Cer 18:1;O2/19:1

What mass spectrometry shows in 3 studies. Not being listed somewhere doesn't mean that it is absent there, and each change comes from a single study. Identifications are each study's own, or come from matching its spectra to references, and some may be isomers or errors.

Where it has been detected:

- head (Drosophila melanogaster): 1 study
- cecum (Mus musculus with Bacteroides thetaiotaomicron): 1 study
- cerebral cortex (Mus musculus): 1 study

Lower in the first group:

- SPT knockout B. thetaiotaomicron vs wild-type B. thetaiotaomicron colonization — caecal samples of germ-free C57BL/6 mice colonized with Bacteroides thetaiotaomicron — 300-fold (n=6)